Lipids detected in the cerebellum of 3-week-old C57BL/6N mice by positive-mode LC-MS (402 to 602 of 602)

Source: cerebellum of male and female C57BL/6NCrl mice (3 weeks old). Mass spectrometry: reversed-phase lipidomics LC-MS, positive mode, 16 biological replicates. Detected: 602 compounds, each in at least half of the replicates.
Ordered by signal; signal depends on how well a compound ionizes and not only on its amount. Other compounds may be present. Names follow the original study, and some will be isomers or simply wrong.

402. PS 42:6
403. PC 22:0_20:3
404. DG 18:2_20:4
405. PC 58:12
406. SHexCer 18:0;O2/24:0
407. DG 18:1_22:4
408. PC 52:5
409. TG 47:0
410. LPC 22:0
411. LPC 17:0
412. LPE O-16:1 or LPE P-16:0
413. PC 56:6
414. TG 56:0
415. PC 56:10
416. TG 44:0
417. TG 49:1
418. SM 43:1;O2
419. PC 44:6
420. LPC 24:6
421. HexCer 18:0;O2/24:2
422. TG 18:0_18:1_20:3
423. HexCer 18:2;O2/18:0
424. PC 43:1
425. PS 39:6
426. TG 58:1
427. PC 37:3
428. PC 42:0
429. PC 17:1_18:2
430. SM 33:1;O2
431. PC 46:4
432. LPE O-18:2
433. PE O-38:5 or PE P-38:4  seen in 12 of 16
434. PC O-40:4 or PC P-40:3
435. TG 16:0_18:1_22:4
436. PC 44:3
437. DG 32:1
438. Cer 18:1;O2/22:0
439. TG 18:1_18:2_18:3
440. PC O-27:6 or PC P-27:5
441. PC 58:10
442. PS 44:9
443. SHexCer 18:1;O2/16:0  seen in 15 of 16
444. HexCer d44:2
445. PI-Cer d38:4;O
446. TG 50:3
447. LPE 20:3
448. TG 18:1_18:1_22:0
449. CAR 22:6
450. TG 16:0_18:2_20:4
451. BMP 18:1_22:6
452. Sphinganine 20:0
453. CAR 20:1
454. HexCer d46:4
455. PS 24:0_18:1
456. CAR 18:2
457. TG 16:0_18:1_22:3
458. PC O-31:6 or PC P-31:5
459. LPE 20:0
460. DG 17:0_18:1
461. TG 46:2
462. LPC 16:1
463. PC 54:7
464. TG 18:1_18:1_24:0
465. PC 56:9
466. PI-Cer d40:0;O
467. TG 48:6
468. LPC 20:2
469. TG 15:0_16:0_18:2
470. TG 18:0_18:1_22:4
471. CL 34:1_36:2
472. DG 18:1_26:1
473. SHexCer 18:1;O2/20:0;O  seen in 14 of 16
474. LPC 22:4
475. TG 16:0_17:0_18:0
476. PC O-29:7 or PC P-29:6
477. CAR 20:0
478. PC 50:4
479. PI 30:0
480. PC O-40:11 or PC P-40:10
481. PC 40:8  seen in 15 of 16
482. PC 60:12
483. PC O-30:6 or PC P-30:5
484. CAR 12:0
485. PC 43:4
486. TG 16:0_17:1_18:1
487. PC 35:4
488. BMP 20:4_20:4
489. TG 40:0
490. CAR 15:2
491. TG 36:0
492. PC 58:11
493. TG 18:1_18:1_22:4
494. PE 23:1
495. PI 36:2
496. PC O-38:6 or PC P-38:5  seen in 15 of 16
497. CAR 22:4
498. TG 16:0_22:5_22:6
499. TG 42:0
500. LPC 14:0
501. LPC 20:3/0:0
502. LPE 26:6
503. DG 17:0_20:4
504. LPE 18:2
505. LPE 20:2
506. TG 44:1
507. Cer 18:0;O2/24:1
508. CE 18:4  seen in 13 of 16
509. TG 16:0_17:0_18:1
510. TG 52:5
511. PC 56:7
512. PS 44:8
513. TG 18:1_18:2_24:0
514. PC P-36:5 or PC O-36:6
515. Cer 18:1;O2/21:0
516. PC 46:7  seen in 14 of 16
517. TG 50:4
518. CL 32:0_36:2
519. LPE 16:1
520. SHexCer 18:1;O2/26:1
521. TG 18:1_18:2_22:0
522. TG 14:0_15:0_16:0
523. LPC 24:1
524. SM 41:2;O2  seen in 15 of 16
525. LPE 22:1  seen in 11 of 16
526. CAR 14:1
527. LPC 19:0
528. Cer 18:1;O2/26:0
529. PI 36:5
530. LPE O-27:6 or LPE P-27:5
531. Cer 18:1;O2/24:3  seen in 15 of 16
532. LPC O-16:1
533. PC O-30:7 or PC P-30:6
534. TG 53:1
535. TG 48:3
536. TG 51:3
537. Cer 18:0;O2/23:0
538. LPC 22:1
539. SM 30:1;O2
540. PC 41:5  seen in 15 of 16
541. TG 56:5
542. CAR 17:0
543. DG 18:2_18:2
544. LPE 21:0
545. PC 46:2
546. PC 35:3
547. PC O-32:6 or PC P-32:5  seen in 15 of 16
548. LPC P-16:0 or LPC O-16:1
549. TG 16:0_18:2_18:3
550. LPC 26:0  seen in 15 of 16
551. TG 38:0
552. PC O-40:8 or PC P-40:7  seen in 9 of 16
553. LPC 15:0
554. PC O-43:8 or PC P-43:7  seen in 14 of 16
555. LPC 26:3  seen in 14 of 16
556. LPC O-22:1 or LPC P-22:0
557. PC 44:0
558. CAR 10:0
559. LPE 24:4
560. Cer 18:2;O2/24:0
561. LPC 26:1  seen in 15 of 16
562. TG 17:1_18:1_18:2  seen in 15 of 16
563. LPC O-18:1
564. TG 44:2  seen in 13 of 16
565. TG 17:0_18:1_18:1
566. LPE 24:6
567. TG 14:0_16:1_20:4  seen in 9 of 16
568. LPE 22:2  seen in 12 of 16
569. SHexCer 18:1;O2/18:0;O  seen in 8 of 16
570. LPC O-18:0  seen in 15 of 16
571. PC O-44:5 or PC P-44:4  seen in 14 of 16
572. TG 18:2_20:4_20:4  seen in 15 of 16
573. TG 14:0_18:2_18:3  seen in 11 of 16
574. TG 15:0_16:1_18:2  seen in 14 of 16
575. TG 56:3
576. PC O-36:9 or PC P-36:8  seen in 13 of 16
577. TG 56:4  seen in 15 of 16
578. PC 39:0
579. CAR 8:1  seen in 15 of 16
580. PC 46:1
581. LPE 24:5  seen in 12 of 16
582. TG 17:0_18:1_18:2  seen in 15 of 16
583. LPE 22:3
584. HexCer 18:0;O2/26:1  seen in 11 of 16
585. DG 23:0_18:1  seen in 15 of 16
586. TG 42:1  seen in 14 of 16
587. TG 18:2_20:4_20:5
588. PC 35:5  seen in 8 of 16
589. TG 54:4  seen in 13 of 16
590. TG 18:2_18:2_18:3  seen in 10 of 16
591. LPC 22:5
592. TG 46:3  seen in 13 of 16
593. LPC 17:1  seen in 15 of 16
594. TG 10:0_18:1_18:2
595. PC O-30:5 or PC P-30:4  seen in 8 of 16
596. CAR 10:1
597. Sphinganine 24:0  seen in 10 of 16
598. LPC 24:5  seen in 8 of 16
599. PC O-34:7 or PC P-34:6  seen in 9 of 16
600. TG 56:8
601. TG 56:9
602. LPC O-24:0